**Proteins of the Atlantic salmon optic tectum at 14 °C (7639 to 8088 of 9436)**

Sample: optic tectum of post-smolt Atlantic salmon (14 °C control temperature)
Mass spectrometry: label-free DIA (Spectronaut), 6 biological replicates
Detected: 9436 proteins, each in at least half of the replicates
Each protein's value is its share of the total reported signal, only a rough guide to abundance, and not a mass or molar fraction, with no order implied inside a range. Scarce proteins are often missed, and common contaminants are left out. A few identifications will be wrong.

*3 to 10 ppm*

| Symbol | Name |
| --- | --- |
| adck2 | Uncharacterized aarF domain-containing protein kinase 2 |
| adcy9 | Adenylate cyclase type 9 isoform X1 |
| adgrl2 | Adhesion G protein-coupled receptor L2 isoform X1 |
| alkbh6 | Alpha-ketoglutarate-dependent dioxygenase alkB homolog 6 isoform X1 |
| ANM3 | Arginine N-methyltransferase 3 |
| app | Amyloid-beta A4 protein |
| ARMET | ARMET |
| ATP23 | Mitochondrial inner membrane protease ATP23 |
| atp5sl | ATP synthase subunit s-like protein isoform X1 |
| bag2 | BAG family molecular chaperone regulator 2 isoform X1 |
| becn1 | Beclin-1 |
| BIRC4 | Baculoviral IAP repeat-containing protein 4 |
| brap | BRCA1-associated protein |
| brinp2 | BMP/retinoic acid-inducible neural-specific protein 2 |
| CCD93 | Coiled-coil domain-containing protein 93 |
| ciz1 | Cip1-interacting zinc finger protein |
| cl011 | CL011 protein isoform X1 |
| clcb | Clathrin light chain |
| CLPT1 | Cleft lip and palate transmembrane protein 1 |
| col12a1 | Collagen alpha-1(XII) chain isoform X1 |
| CTBP2 | C-terminal-binding protein 2 |
| cwc27 | Peptidyl-prolyl cis-trans isomerase CWC27 homolog isoform X1 |
| dach2 | Dachshund homolog 2 isoform X1 |
| DAL1B | Death-associated protein-like 1-B |
| dbh | Dopamine beta-hydroxylase |
| dcaf11 | DDB1- and CUL4-associated factor 11 |
| dmtn | Dematin isoform X1 |
| DNJC1 | DnaJ homolog subfamily C member 1 |
| DTBP1 | Dysbindin |
| DUS3L | tRNA-dihydrouridine(47) synthase |
| ECHP | enoyl-CoA hydratase |
| elmo1 | Engulfment and cell motility protein 1 isoform X1 |
| entpd1 | Ectonucleoside triphosphate diphosphohydrolase 1 |
| exosc1 | Exosome complex component CSL4 isoform X2 |
| fam129a | Protein Niban |
| fam185a | Protein FAM185A |
| fam234a | Protein ITFG3 isoform X1 |
| fis1 | Mitochondrial fission 1 protein |
| galns | N-acetylgalactosamine-6-sulfatase |
| GALT2 | Polypeptide N-acetylgalactosaminyltransferase |
| gatsl3 | GATS-like protein 3 |
| gpn2 | GPN-loop GTPase 2 |
| HABP4 | Intracellular hyaluronan-binding protein 4 |
| hat1 | Histone acetyltransferase type B catalytic subunit |
| HCE1 | Metalloendopeptidase |
| HIG1A | HIG1 domain family member 1A |
| IF4EA | Eukaryotic translation initiation factor 4E-1A |
| ireb2 | Iron-responsive element-binding protein 2 |
| IRK11 | ATP-sensitive inward rectifier potassium channel 11 |
| K0415 | AP-5 complex subunit zeta-1 |
| kdelc1 | KDEL motif-containing protein 1 |
| khk | Ketohexokinase isoform X1 |
| Lhx3 | LIM/homeobox protein Lhx3 |
| lman2l | VIP36-like protein isoform X1 |
| LOC100136420 | Lysozyme g |
| LOC100194624 | Fructose-bisphosphate aldolase A |
| LOC100194728 | RNA helicase |
| LOC100195551 | protein-histidine N-methyltransferase |
| LOC100196839 | Eukaryotic translation initiation factor 4E transporter isoform X1 |
| LOC100286610 | Eukaryotic translation initiation factor 3 subunit C |
| LOC100316613 | Interferon promoter stimulating protein 1 isoform X1 |
| LOC100380651 | Protein virilizer homolog |
| LOC100380654 | Periostin |
| LOC100380698 | Cell division cycle protein 23 homolog isoform X1 |
| LOC100380702 | Polymerase delta-interacting protein 3 isoform X1 |
| LOC100380746 | Eukaryotic translation initiation factor 4 gamma 1 |
| LOC101448033 | Calpastatin |
| LOC106560260 | OCIA domain-containing protein 1 |
| LOC106560561 | Hemicentin-1-like isoform X1 |
| LOC106561098 | Lactadherin-like isoform X1 |
| LOC106561215 | Inosine-5'-monophosphate dehydrogenase |
| LOC106561388 | Tyrosine-protein kinase SgK223-like |
| LOC106561403 | Selenoprotein O |
| LOC106561677 | Calcium/calmodulin-dependent protein kinase type 1D-like |
| LOC106561692 | Filamin-C-like isoform X1 |
| LOC106561707 | 5'-nucleotidase domain-containing protein 3-like |
| LOC106561908 | SH3 and multiple ankyrin repeat domains protein 2-like |
| LOC106561914 | Kinesin-like protein KIFC3 isoform X1 |
| LOC106561969 | FAS-associated death domain protein-like |
| LOC106562098 | Myotubularin-related protein 13-like isoform X1 |
| LOC106562216 | HECT-type E3 ubiquitin transferase |
| LOC106562245 | Carboxypeptidase |
| LOC106562306 | Spondin-1 |
| LOC106562318 | Nucleobindin-2-like isoform X1 |
| LOC106562562 | Uncharacterized protein KIAA0895-like |
| LOC106562620 | CREB-regulated transcription coactivator 3-like isoform X1 |
| LOC106562918 | Zinc finger FYVE domain-containing protein 16-like isoform X1 |
| LOC106563226 | Bromodomain-containing protein 3-like isoform X1 |
| LOC106563583 | MAP7 domain-containing protein 2-like isoform X1 |
| LOC106563702 | RNA-binding protein 4-like |
| LOC106563797 | Serine/threonine-protein kinase TAO1-like isoform X1 |
| LOC106564242 | GTPase IMAP family member 7-like |
| LOC106564265 | DnaJ homolog subfamily B member 1-like |
| LOC106564391 | Sulfurtransferase |
| LOC106564498 | AP-1 complex subunit mu-2-like |
| LOC106564728 | Nuclear pore complex protein Nup133-like |
| LOC106564779 | Apoptosis-stimulating of p53 protein 2-like isoform X1 |
| LOC106564812 | Signal-induced proliferation-associated 1-like protein 2 isoform X1 |
| LOC106564956 | Keratin, type I cytoskeletal 18-A-like |
| LOC106565096 | Phosphatidylinositol 4-phosphate 3-kinase C2 domain-containing subunit beta-like |
| LOC106565114 | Transmembrane protein 263-like |
| LOC106565123 | ubiquitinyl hydrolase 1 |
| LOC106565184 | Ubiquitin-associated protein 2-like isoform X1 |
| LOC106565420 | Adiponectin receptor protein 1-like |
| LOC106565561 | Protein transport protein Sec61 subunit alpha isoform B |
| LOC106565587 | protein polybromo-1-like |
| LOC106565629 | Cyclin-dependent kinase 18-like isoform X1 |
| LOC106565746 | PRA1 family protein |
| LOC106565827 | Protein kinase C |
| LOC106565902 | DNA helicase |
| LOC106566219 | Complement C1q-like protein 2 |
| LOC106566610 | FYVE, RhoGEF and PH domain-containing protein 3-like isoform X1 |
| LOC106566639 | Glutamine-rich protein 1-like isoform X1 |
| LOC106566812 | Rho guanine nucleotide exchange factor 10-like protein isoform X1 |
| LOC106566878 | Cyclin-dependent kinase 11B-like isoform X1 |
| LOC106566898 | E3 ubiquitin-protein ligase |
| LOC106566906 | Protein-glutamine gamma-glutamyltransferase 2-like |
| LOC106566912 | Ankyrin repeat and SAM domain-containing protein 1A-like isoform X1 |
| LOC106567038 | Golgin subfamily A member 2-like isoform X1 |
| LOC106567080 | Tetraspanin-31-like |
| LOC106567150 | Membrane-associated guanylate kinase, WW and PDZ domain-containing protein 3-like isoform X1 |
| LOC106567266 | Probable carboxypeptidase PM20D1.2 |
| LOC106567380 | GPI transamidase component PIG-T-like isoform X1 |
| LOC106567515 | PDZ and LIM domain protein 4-like |
| LOC106567583 | Cullin-5-like isoform X1 |
| LOC106567639 | Zinc finger protein ZPR1-like |
| LOC106567664 | Rab5 GDP/GTP exchange factor-like |
| LOC106567671 | E3 ubiquitin-protein ligase CBL |
| LOC106567760 | Oligodendrocyte-myelin glycoprotein-like |
| LOC106567810 | DNA helicase |
| LOC106567908 | Nuclear pore complex protein Nup98-Nup96 |
| LOC106568002 | Arginine--tRNA ligase, cytoplasmic |
| LOC106568173 | Nipped-B protein |
| LOC106568281 | Phosphatidylinositol 4-kinase alpha-like |
| LOC106568367 | Adenomatous polyposis coli protein-like isoform X1 |
| LOC106568663 | LIM zinc-binding domain-containing Nebulette-like |
| LOC106568686 | Tetratricopeptide repeat protein 33-like isoform X1 |
| LOC106568825 | Disco-interacting protein 2 homolog C-like |
| LOC106568989 | Transcription initiation factor IIB |
| LOC106569134 | Voltage-dependent R-type calcium channel subunit alpha-1E-like isoform X1 |
| LOC106569376 | Peroxisomal biogenesis factor 19 |
| LOC106569474 | DNA replication licensing factor MCM6 |
| LOC106569657 | Acyl-coenzyme A synthetase ACSM3, mitochondrial-like isoform X1 |
| LOC106569886 | Chromatin target of PRMT1 protein-like |
| LOC106570188 | LIX1-like protein |
| LOC106570205 | Proline-rich protein PRCC-like isoform X2 |
| LOC106570369 | Protein GPR107-like |
| LOC106570415 | Protein NDRG1-like isoform X2 |
| LOC106570524 | Tax1-binding protein 1 homolog A-like |
| LOC106570821 | Tight junction protein ZO-2-like |
| LOC106571087 | Ras-related protein Rab-15-like |
| LOC106571262 | 5'-3' exoribonuclease |
| LOC106571394 | Plasminogen |
| LOC106571501 | Nuclear receptor coactivator 7-like isoform X1 |
| LOC106571670 | RNA-binding protein 25-like isoform X1 |
| LOC106571761 | Golgi resident protein GCP60-like isoform X1 |
| LOC106572005 | RING-type E3 ubiquitin transferase |
| LOC106572275 | acylaminoacyl-peptidase |
| LOC106572411 | NEDD8-activating enzyme E1 catalytic subunit-like isoform X1 |
| LOC106572789 | La-related protein 4-like isoform X1 |
| LOC106572912 | Laminin subunit alpha-5-like |
| LOC106572986 | Secretagogin |
| LOC106573060 | Probable 2-oxoglutarate dehydrogenase E1 component DHKTD1, mitochondrial |
| LOC106573061 | CUGBP Elav-like family member 2 isoform X1 |
| LOC106573178 | Protein arginine N-methyltransferase 8-B-like |
| LOC106573649 | Protein NDRG4 isoform X1 |
| LOC106573688 | Gigaxonin-like isoform X1 |
| LOC106574151 | PDZ domain-containing protein GIPC3-like isoform X1 |
| LOC106574165 | Calmodulin-regulated spectrin-associated protein 2-like isoform X2 |
| LOC106574501 | Splicing factor YJU2 |
| LOC106574516 | Zinc finger protein 585A-like |
| LOC106574526 | Alpha-1,3/1,6-mannosyltransferase ALG2 |
| LOC106574566 | Phospholipase |
| LOC106575054 | Serine/threonine-protein kinase 24-like |
| LOC106575224 | aldehyde oxidase |
| LOC106575528 | Protein FAM171B-like |
| LOC106575580 | Rho GTPase-activating protein 20-like isoform X1 |
| LOC106575904 | Charged multivesicular body protein 2b-like |
| LOC106575984 | Proton myo-inositol cotransporter-like |
| LOC106576169 | Lipase maturation factor |
| LOC106576176 | Protein SCO2 homolog, mitochondrial-like |
| LOC106576296 | FYVE, RhoGEF and PH domain-containing protein 6-like |
| LOC106576351 | Golgin subfamily B member 1-like isoform X1 |
| LOC106576395 | Periodic tryptophan protein 1 homolog |
| LOC106576589 | tRNA N6-adenosine threonylcarbamoyltransferase |
| LOC106576597 | ATP-binding cassette sub-family C member 9-like |
| LOC106576623 | 5'-(N(7)-methylguanosine 5'-triphospho)-[mRNA] hydrolase |
| LOC106576771 | Serine/threonine-protein kinase 32C-like isoform X1 |
| LOC106576939 | Synaptic vesicular amine transporter-like isoform X1 |
| LOC106577216 | GTP-binding protein SAR1b-like |
| LOC106577303 | Formin-2-like |
| LOC106577597 | tRNA methyltransferase 10 homolog A |
| LOC106577793 | Kin of IRRE-like protein 1 isoform X1 |
| LOC106577906 | Sentrin-specific protease 3-like |
| LOC106578208 | Zinc finger protein 574-like |
| LOC106578459 | Catenin delta-2-like |
| LOC106578614 | DnaJ homolog subfamily B member 6-like isoform X1 |
| LOC106578778 | Spastin-like isoform X1 |
| LOC106578779 | Protein MEMO1 |
| LOC106578846 | ABC-type glutathione-S-conjugate transporter |
| LOC106579054 | activating signal cointegrator 1 complex subunit 3-like |
| LOC106579115 | Protein spire homolog 1-like isoform X1 |
| LOC106579144 | Signal transducer and activator of transcription |
| LOC106579324 | Vesicle-fusing ATPase |
| LOC106579544 | Platelet-derived growth factor receptor-like protein |
| LOC106579878 | Serine/threonine-protein phosphatase 2A 55 kDa regulatory subunit B |
| LOC106579964 | P2X purinoceptor |
| LOC106580051 | Phosphodiesterase |
| LOC106580079 | Ubiquitin-associated protein 2-like isoform X1 |
| LOC106580094 | Heterogeneous nuclear ribonucleoprotein K |
| LOC106580115 | Apoptosis-inducing factor 3-like |
| LOC106580283 | BSD domain-containing protein 1-like |
| LOC106580416 | Ras GTPase-activating-like protein IQGAP1 isoform X1 |
| LOC106580513 | Tetraspanin-15-like isoform X1 |
| LOC106580555 | Phosphoglucomutase-like protein 5 |
| LOC106580618 | Zinc finger protein 131-like |
| LOC106580826 | Complement C2 |
| LOC106581247 | Unconventional myosin-XVIIIa-like isoform X1 |
| LOC106581316 | Ephrin type-A receptor 4-like |
| LOC106581345 | Protocadherin Fat 3-like |
| LOC106582237 | Interferon-induced guanylate-binding protein 1-like isoform X1 |
| LOC106582635 | DNA repair protein XRCC1-like |
| LOC106582692 | Zinc finger protein 90-like |
| LOC106582750 | RNA-binding protein 5-B-like isoform X1 |
| LOC106582851 | Serine/threonine-protein phosphatase 4 regulatory subunit 2-B-like isoform X1 |
| LOC106583071 | Interferon regulatory factor 6-like |
| LOC106583111 | Cyclin-dependent kinase 18-like |
| LOC106583720 | Podocalyxin-like protein 2 isoform X1 |
| LOC106584104 | Protein furry homolog-like isoform X1 |
| LOC106584192 | Cadherin-2-like |
| LOC106584312 | Paired amphipathic helix protein Sin3b-like isoform X1 |
| LOC106584638 | Tripartite motif-containing protein 16-like protein |
| LOC106584971 | Sesquipedalian |
| LOC106585010 | THO complex subunit 5 homolog |
| LOC106585087 | Ankyrin repeat and LEM domain-containing protein 2-like |
| LOC106585104 | U4/U6.U5 small nuclear ribonucleoprotein 27 kDa protein |
| LOC106585294 | Rabphilin-3A-like |
| LOC106585415 | Keratin, type I cytoskeletal 18-like isoform X1 |
| LOC106585518 | Coiled-coil domain-containing protein 92-like |
| LOC106585600 | glutamine--fructose-6-phosphate transaminase (isomerizing) |
| LOC106585609 | inositol-polyphosphate 5-phosphatase |
| LOC106585693 | Ubiquitin-associated protein 2-like isoform X7 |
| LOC106585894 | Aftiphilin-like isoform X1 |
| LOC106586062 | Collagen alpha-1(XVIII) chain-like isoform X1 |
| LOC106586160 | Myosin light chain kinase, smooth muscle-like isoform X1 |
| LOC106586391 | Integrin beta |
| LOC106586619 | F-box-like/WD repeat-containing protein TBL1X |
| LOC106586760 | Lysosome-associated membrane glycoprotein 1-like |
| LOC106586923 | Receptor-type tyrosine-protein phosphatase-like N |
| LOC106587063 | Transporter |
| LOC106587167 | Neural-cadherin-like |
| LOC106587506 | Caprin-1-like isoform X2 |
| LOC106587569 | Glucose-6-phosphate isomerase |
| LOC106587802 | Fibrillin-2-like |
| LOC106587979 | Zinc finger protein 319-like |
| LOC106588119 | Transmembrane emp24 domain-containing protein 3-like |
| LOC106588658 | Nuclear inhibitor of protein phosphatase 1-like |
| LOC106588758 | gamma-glutamylcyclotransferase |
| LOC106588930 | Glutamate receptor ionotropic, NMDA 2B-like |
| LOC106589300 | RNA helicase |
| LOC106589346 | Stress-activated protein kinase JNK |
| LOC106589352 | MMS19 nucleotide excision repair protein |
| LOC106589639 | Protein TANC2-like isoform X1 |
| LOC106589927 | Probable vesicular acetylcholine transporter-A |
| LOC106590152 | Regulator of G-protein signaling 20-like |
| LOC106590298 | Patched domain-containing protein 3-like isoform X1 |
| LOC106590347 | Rho GTPase-activating protein 28-like isoform X1 |
| LOC106590440 | Mycophenolic acid acyl-glucuronide esterase, mitochondrial-like |
| LOC106590633 | Alpha-mannosidase |
| LOC106590978 | Sorting nexin-9-like |
| LOC106591176 | Metal transporter |
| LOC106591328 | LIM domain-binding protein 1 isoform X1 |
| LOC106591405 | Ryanodine receptor 2-like |
| LOC106591718 | StAR-related lipid transfer protein 13-like |
| LOC106592035 | TNF receptor-associated factor 6-like |
| LOC106592246 | Acyl-coenzyme A thioesterase THEM4-like isoform X1 |
| LOC106592313 | NACHT, LRR and PYD domains-containing protein 12-like isoform X1 |
| LOC106592421 | Gamma-crystallin N-B-like |
| LOC106592674 | Zinc finger protein 330 |
| LOC106593439 | Deoxynucleoside triphosphate triphosphohydrolase SAMHD1-like |
| LOC106593769 | F-box only protein 7-like isoform X1 |
| LOC106594326 | Protein FAM135A-like |
| LOC106594412 | F-box only protein 7-like |
| LOC106594938 | NUAK family SNF1-like kinase 1 |
| LOC106595666 | Huntingtin-like |
| LOC106595892 | E3 ubiquitin-protein ligase RBBP6-like isoform X1 |
| LOC106595956 | Exocyst complex component 6-like |
| LOC106596114 | Coiled-coil domain-containing protein 127 isoform X1 |
| LOC106596225 | Coiled-coil domain-containing protein 43 |
| LOC106596881 | Calcium-independent phospholipase A2-gamma-like |
| LOC106597800 | Mycophenolic acid acyl-glucuronide esterase, mitochondrial-like |
| LOC106598932 | Gelsolin-like |
| LOC106598979 | Uncharacterized protein C19orf47 homolog isoform X1 |
| LOC106599097 | Latrophilin-3-like |
| LOC106599369 | Target of EGR1 protein 1-like |
| LOC106599520 | Long-chain-fatty-acid--CoA ligase 3-like |
| LOC106599889 | 5-beta-cholestane-3-alpha,7-alpha-diol 12-alpha-hydroxylase-like |
| LOC106600823 | Protein CASC3 |
| LOC106600853 | Neurabin-2-like |
| LOC106600860 | MAGUK p55 subfamily member 2-like isoform X1 |
| LOC106600891 | GTPase IMAP family member 8-like |
| LOC106600985 | Voltage-dependent L-type calcium channel subunit beta-1 |
| LOC106600995 | C-type mannose receptor 2-like isoform X1 |
| LOC106601002 | Protein phosphatase 1 regulatory subunit 1B-like |
| LOC106601004 | Zinc finger protein 839 isoform X1 |
| LOC106601055 | Integrator complex subunit 1-like |
| LOC106601095 | Insulin-like growth factor-binding protein complex acid labile subunit |
| LOC106601165 | Myosin-10-like |
| LOC106601228 | Casein kinase I isoform epsilon |
| LOC106601263 | SWI/SNF-related matrix-associated actin-dependent regulator of chromatin subfamily E member 1-like isoform X1 |
| LOC106601610 | RING finger protein 113A-like |
| LOC106601680 | Nucleus accumbens-associated protein 1-like |
| LOC106601806 | MIF4G domain-containing protein B isoform X1 |
| LOC106601852 | Striatin-3-like |
| LOC106601881 | heme oxygenase (biliverdin-producing) |
| LOC106601980 | Epsin-3-like |
| LOC106602032 | Mannose-binding protein C-like |
| LOC106602049 | Stonustoxin subunit beta-like |
| LOC106602151 | UPF0462 protein C4orf33 homolog |
| LOC106602440 | Calmin-like |
| LOC106602690 | Plasma protease C1 inhibitor-like |
| LOC106602767 | Protein PAT1 homolog 1-like |
| LOC106602915 | non-specific serine/threonine protein kinase |
| LOC106602973 | GTP cyclohydrolase 1 |
| LOC106602978 | RNA-binding protein 14-like isoform X1 |
| LOC106603169 | Lys-63-specific deubiquitinase |
| LOC106603264 | Roundabout homolog 1-like isoform X1 |
| LOC106603286 | Galectin |
| LOC106603380 | Glutamate receptor |
| LOC106603746 | Double C2-like domain-containing protein |
| LOC106603809 | Protein transport protein Sec24A-like isoform X1 |
| LOC106603968 | La-related protein 1-like isoform X1 |
| LOC106604152 | Annexin |
| LOC106604190 | Proton-coupled amino acid transporter 1-like |
| LOC106604213 | Pre-mRNA-splicing factor SLU7 |
| LOC106604364 | Thiosulfate sulfurtransferase/rhodanese-like domain-containing protein 1 |
| LOC106604379 | Retinoic acid receptor responder protein 3-like |
| LOC106604711 | Protein YIF1 |
| LOC106604931 | Rho guanine nucleotide exchange factor 37-like isoform X1 |
| LOC106605010 | Phosphatase and actin regulator 4 |
| LOC106605016 | Alpha-galactosidase |
| LOC106605061 | Plectin-like |
| LOC106605321 | Hyaluronan and proteoglycan link protein 2-like |
| LOC106605397 | receptor protein-tyrosine kinase |
| LOC106606694 | Delphilin-like |
| LOC106606875 | CD2 antigen cytoplasmic tail-binding protein 2-like |
| LOC106607090 | RNA binding protein fox-1 homolog 2-like isoform X1 |
| LOC106607177 | Neuroendocrine convertase 2-like isoform X1 |
| LOC106607276 | Synaptonemal complex protein SC65-like |
| LOC106607600 | Adenosine 3'-phospho 5'-phosphosulfate transporter 1-like isoform X1 |
| LOC106607849 | DnaJ homolog subfamily C member 5-like isoform X1 |
| LOC106608280 | Signal-induced proliferation-associated 1-like protein 1 |
| LOC106608443 | Zinc finger protein 638-like |
| LOC106609016 | Rho guanine nucleotide exchange factor 11-like isoform X1 |
| LOC106609028 | N-alpha-acetyltransferase 40 |
| LOC106609199 | Neural Wiskott-Aldrich syndrome protein-like isoform X1 |
| LOC106609350 | PHD finger-like domain-containing protein 5A isoform X2 |
| LOC106609750 | TOM1-like protein 2 isoform X1 |
| LOC106609941 | Pericentriolar material 1 protein-like isoform X1 |
| LOC106610209 | SWI/SNF-related matrix-associated actin-dependent regulator of chromatin subfamily A member 5-like |
| LOC106610280 | General vesicular transport factor p115-like isoform X1 |
| LOC106610511 | Neurabin-2-like |
| LOC106610723 | Disintegrin and metalloproteinase domain-containing protein 17-like isoform X1 |
| LOC106610795 | glutaminyl-peptide cyclotransferase |
| LOC106611138 | Protein phosphatase 1 regulatory subunit 21 |
| LOC106611581 | Teneurin-3-like isoform X1 |
| LOC106611664 | Polyribonucleotide 5'-hydroxyl-kinase Clp1 |
| LOC106611674 | Selenoprotein H-like |
| LOC106612015 | Long-chain-fatty-acid--CoA ligase |
| LOC106612102 | Cathepsin F-like isoform X1 |
| LOC106612240 | Vesicular integral-membrane protein VIP36-like isoform X1 |
| LOC106612307 | Uncharacterized protein LOC106612307 isoform X1 |
| LOC106612350 | Protein MB21D2-like |
| LOC106612362 | Metalloproteinase inhibitor 2-like |
| LOC106612443 | ATP-dependent RNA helicase SUPV3L1, mitochondrial |
| LOC106612559 | Sortilin-related receptor |
| LOC106612602 | Calpain-9-like isoform X1 |
| LOC106612855 | Exportin-5-like |
| LOC106612877 | Remodeling and spacing factor 1-like isoform X1 |
| LOC106613581 | Syntaxin-6-like |
| LOC106613677 | Zinc finger RNA-binding protein-like isoform X1 |
| LOC106613712 | Fibrillin-2-like |
| LOC106613715 | Mitochondrial import inner membrane translocase subunit TIM44 |
| LOC106613784 | peptidylprolyl isomerase |
| LOC106613950 | Importin-13 |
| LYSC2 | Lysozyme C II |
| MDA5 | RNA helicase |
| MMAC | Cyanocobalamin reductase / alkylcobalamin dealkylase |
| MOL2A | MOB kinase activator 3A-like |
| mrpl16 | 39S ribosomal protein L16, mitochondrial |
| naa40 | N-alpha-acetyltransferase 40 |
| ndufa8 | NADH dehydrogenase [ubiquinone] 1 alpha subcomplex subunit 8 |
| nek7 | Serine/threonine-protein kinase Nek7 isoform X1 |
| nenf | Neudesin isoform X1 |
| nmd3 | 60S ribosomal export protein NMD3 |
| nol1 | RNA methyltransferase NOL1 isoform X1 |
| P4K2A | Phosphatidylinositol 4-kinase type 2 |
| pan2 | PAN2-PAN3 deadenylation complex catalytic subunit PAN2 |
| parp2 | Poly [ADP-ribose] polymerase |
| pck2 | phosphoenolpyruvate carboxykinase (GTP) |
| PENK | Proenkephalin A |
| pgap1 | GPI inositol-deacylase |
| phax | Phosphorylated adapter RNA export protein |
| pid1 | PTB-containing, cubilin and LRP1-interacting protein |
| PIR | Pirin |
| prcp | Lysosomal Pro-X carboxypeptidase |
| proc | Vitamin K-dependent protein C |
| prpf38a | Pre-mRNA-splicing factor 38A |
| prss16 | Thymus-specific serine protease isoform X1 |
| psd2 | PH and SEC7 domain-containing protein 2 isoform X1 |
| RB22A | Ras-related protein Rab-22A |
| RBP10 | Ran-binding protein 10 |
| rcn1 | Reticulocalbin-1 |
| rcn3 | Reticulocalbin-3 isoform X1 |
| rl15 | Ribosomal protein L15 |
| RPAC1 | DNA-directed RNA polymerases I and III subunit RPAC1 |
| rpap1 | RNA polymerase II-associated protein 1 |
| rps6kc1 | Ribosomal protein S6 kinase delta-1 |
| RRAGA | Ras-related GTP-binding protein |
| RT14 | 28S ribosomal protein S14, mitochondrial |
| SAT2 | Diamine N-acetyltransferase 2 |
| SC61A | Transport protein Sec61 subunit alpha |
| scg5 | Neuroendocrine protein 7B2 |
| serb | phosphoserine phosphatase |
| slmap | Sarcolemmal membrane-associated protein isoform X1 |
| smarcd1 | SWI/SNF-related matrix-associated actin-dependent regulator of chromatin subfamily D member 1 |
| snx30 | Sorting nexin-30 isoform X1 |
| snx8 | Sorting nexin-8 isoform X1 |
| spats2 | Spermatogenesis-associated serine-rich protein 2 |
| sptbn4 | Spectrin beta chain, non-erythrocytic 4 isoform X1 |
| ston2 | Stonin-2 isoform X1 |
| T10 | Ser/Thr-rich protein T10 in DGCR region |
| TAF12 | Transcription initiation factor TFIID subunit 12 |
| TAF7 | Transcription initiation factor TFIID subunit 7 |
| TAF8 | Transcription initiation factor TFIID subunit 8 |
| tbc1d23 | TBC1 domain family member 23 |
| TGM1 | Protein-glutamine gamma-glutamyltransferase K |
| TMEDA | Transmembrane emp24 domain-containing protein 10 |
| tmem209 | Transmembrane protein 209 |
| TOP3B | DNA topoisomerase |
| trrap | Transformation/transcription domain-associated protein isoform X1 |
| ttc37 | Tetratricopeptide repeat protein 37 |
| ttc38 | Tetratricopeptide repeat protein 38 |
| TYBA | Thymosin beta |
| ubtf | Nucleolar transcription factor 1 isoform X1 |
| ubxn8 | UBX domain-containing protein 8 isoform X1 |
| UCK2 | Uridine-cytidine kinase |
| vil1 | Villin-1 |
| wwp1 | E3 ubiquitin-protein ligase |
| zbtb18 | Zinc finger and BTB domain-containing protein 18 isoform X1 |